== Caenorhabditis elegans CELE_LLC1.2 – DUF19 domain-containing protein ==

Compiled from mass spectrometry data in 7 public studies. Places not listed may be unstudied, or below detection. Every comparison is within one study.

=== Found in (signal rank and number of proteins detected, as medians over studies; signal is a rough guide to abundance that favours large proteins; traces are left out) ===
whole body  rank 1200 of 5100 (3 studies, 750 to 2900)
dauer larva  rank 2100 of 3100 (1 study)
whole organism  rank 2600 of 4500 (1 study)
young adult  rank 3100 of 5200 (2 studies, 2400 to 3700)